# Eprs (Glutamyl-prolyl-tRNA synthetase) in Rattus norvegicus

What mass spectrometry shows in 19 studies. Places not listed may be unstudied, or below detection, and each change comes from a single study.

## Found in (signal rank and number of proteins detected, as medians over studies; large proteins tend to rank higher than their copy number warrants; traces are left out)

  R28 cells  no. 67 of 4200 (1 study)
  neurointermediate lobe of pituitary  no. 100 of 7400 (2 studies, 87 to 120)
  spermatocytes  no. 100 of 4300 (1 study)
  spermatids  no. 110 of 4200 (1 study)
  Sertoli cells  no. 120 of 4400 (1 study)
  heart primordium  no. 190 of 7200 (1 study)
  thymus  no. 160 of 3800 (1 study)
  primitive heart tube  no. 260 of 7100 (1 study)
  left atrium  no. 280 of 5600 (1 study)
  right atrium  no. 310 of 5700 (1 study)
  left ventricle  no. 330 of 5400 (1 study)
  right ventricle  no. 350 of 5300 (1 study)
  heart left ventricle  no. 280 of 3300 (2 studies, 230 to 340)
  liver microtissues  no. 200 of 880 (1 study)
  C6 cells  no. 200 of 770 (1 study)
  PC12 cells  no. 490 of 3600 (1 study)
  astrocytes  no. 230 of 780 (1 study)
  colon  no. 440 of 1800 (1 study)
  skin  no. 400 of 780 (1 study)
  cerebrospinal fluid  no. 600 of 990 (1 study)
  cardiomyocytes  no. 1300 of 4000 (1 study)

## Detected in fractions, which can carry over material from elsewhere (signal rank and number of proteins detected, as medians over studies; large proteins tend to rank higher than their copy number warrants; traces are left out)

  L6 myoblasts, membranes  no. 180 of 6200 (1 study)
  right ventricle, mitochondria  no. 370 of 2500 (1 study)
  juxtamedullary renal cortex, depleted of abundant proteins  no. 350 of 1500 (1 study)
  outer renal cortex, depleted of abundant proteins  no. 360 of 1500 (1 study)